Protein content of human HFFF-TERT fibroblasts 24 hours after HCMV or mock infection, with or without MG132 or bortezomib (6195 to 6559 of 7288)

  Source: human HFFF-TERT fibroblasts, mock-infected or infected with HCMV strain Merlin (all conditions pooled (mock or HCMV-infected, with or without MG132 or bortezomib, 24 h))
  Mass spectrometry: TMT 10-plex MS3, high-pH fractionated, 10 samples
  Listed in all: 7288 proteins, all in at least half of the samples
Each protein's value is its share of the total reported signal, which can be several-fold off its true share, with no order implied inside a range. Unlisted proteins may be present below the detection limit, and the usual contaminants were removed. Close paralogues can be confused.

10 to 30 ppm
AAMDC; ABHD16A; ABLIM1; ACAD8; ACP6; ADAT1; ADIPOR1; ADM; AEBP1; AGFG2.
AHI1; AHR; AKIRIN2; AKTIP; ALDOB; ALKBH8; AMFR; ANKRD11; ANKRD31; ANKRD39.
AP4B1; APCDD1; APEX2; ARHGAP26; ARL14EP; ARL2BP; ARL6IP6; ASPM; ASXL1; ATF1.
ATG101; ATG9A; ATN1; ATP10A; ATP9B; ATXN1; AXIN1; BANP; BBS2; BBS7.
BCL9; BID; BLOC1S1; BMERB1; BMI1; BOLA3; BRF1; BRF2; BTBD1; BTBD8.
C1GALT1C1; C1QTNF3; CAMK1D; CAMK4; CAPS; CARD8; CASKIN2; CCBE1; CCDC32; CCDC59.
CCDC92; CCDC9B; CCM2; CD274; CDC26; CDK17; CHCHD1; CHFR; CHM; CHRAC1.
CHST3; CIBAR1; CKB; CLCN3; CLK3; CLNS1A; CLSTN1; CMSS1; CMTR2; COL10A1.
COL8A1; CSRNP2; CTSS; CYB5R4; DAXX; DAZAP2; DCAF16; DCAF5; DCAKD; DDX60L.
DENND5B; DERL2; DGKD; DIP2A; DISP1; DMXL2; DNAAF2; DNLZ; DUSP14; DYNC2LI1.
DZIP3; EMP3; EPHB4; ERF; ERO1B; F2R; F8A1; FAM118B; FAM219A; FAM83D.
FAM89A; FARS2; FBXO2; FEZ2; FHIP2B; FLI1; FOXC1; FOXJ3; FOXO1; FSTL3.
FZD7; GADD45A; GDAP2; GDE1; GDPD1; GLCCI1; GMEB1; GMIP; GORAB; GPRC5A.
GRIK2; GSTT1; GTF2A2; GTF2E1; GTF2H4; GTPBP2; GYPC; HAPSTR1; HAUS6; HCK.
HSF2; ICE2; IDUA; IFNAR1; IFT46; IFT88; IGSF8; INPP5A; IRAK1; IRF2.
ISG20; ITPKC; JAM3; KALRN; KAT6A; KATNB1; KAZN; KCNN2; KCTD17; KDM5D.
KDM7A; KGD4; KLHL20; KLHL29; KPNA5; L3MBTL3; LCOR; LDB1; LMAN2L; LMBRD1.
LMF2; LMO4; LPCAT3; LPIN2; LRCH1; LRIG3; LRP10; LRRC45; MAML2; MAPK12.
MAPK6; MATN2; MBIP; MIF4GD; MLF2; MORC4; MRAS; MRGPRF; MRPL10; MRPL23.
MRPL51; MRPS6; MRRF; MT-ATP8; MTARC2; MTRF1L; NAGPA; NCAPG2; NDST1; NDUFAB1.
NEB; NEURL4; NFRKB; NFYA; NLGN1; NOP10; NOVA2; NPTX2; NRDE2; NSMCE4A.
NTAQ1; NTN4; NXT2; OAS1; OFD1; OLFML2A; OSBP2; OSMR; PAIP2; PAMR1.
PARD3B; PAXX; PCBD2; PCDHB8; PCDHGB2; PEX13; PHACTR4; PHF20L1; PISD; PLCD3.
PLEKHB2; PLEKHF1; PNMA2; POLG; POTEI; PPCDC; PPP1R3C; PPP2R5B; PRDM10; PRKD2.
PRKRIP1; PRORP; PTGR3; PYGO1; QTRT2; RAB28; RAB30; RAB33B; RABGGTB; RABIF.
RAD17; RASA4; RASA4B; RBM48; RCAN1; RECQL5; RGS20; RHBDD2; RIC8B; RIN2.
RIPK3; RNF126; RNF139; RNF141; RNF34; RNF4; RNPC3; ROR1; RPS19BP1; RRM2.
RTN2; RWDD2B; SALL1; SARAF; SAT2; SELENOF; SERINC1; SETD1A; SH3BP5L; SKIL.
SKP2; SLC30A6; SLC38A9; SLC4A7; SLC7A2; SLFN12; SMPD1; SP4; SPG21; SPINDOC.
SPIRE1; ST3GAL1; STAMBPL1; STK11; STK17B; STX17; STX6; STXBP2; SURF4; TAF9.
TAMM41; TANGO2; TBX5; TCP11L1; TEC; TEX30; TGFBR2; TIAM2; TK2; TLK2.
TMEM106B; TMEM126B; TMEM143; TMEM65; TMEM87B; TNFAIP1; TNFRSF11B; TNIP2; TNRC6C; TOE1.
TOGARAM1; TOX; TRAPPC10; TRAPPC9; TRIB3; TRIM13; TSPAN31; TSPAN6; TSPAN9; TSPYL2.
TTC19; TTK; TUBG1; TUBGCP5; TUFT1; TXNDC15; UBN2; UL22A from Human cytomegalovirus; UL35 from Human cytomegalovirus; UNC119B.
US26 from Human cytomegalovirus; US9 from Human cytomegalovirus; USP54; UVRAG; VAMP4; VPS37C; VSIR; VWF; WDR20; WDR6.
WWC2; XPR1; ZBED1; ZBTB14; ZBTB2; ZBTB38; ZDHHC3; ZHX1; ZHX2; ZNF428.
ZNF618; ZNF639; ZNF706; ZNF827; ZSCAN18.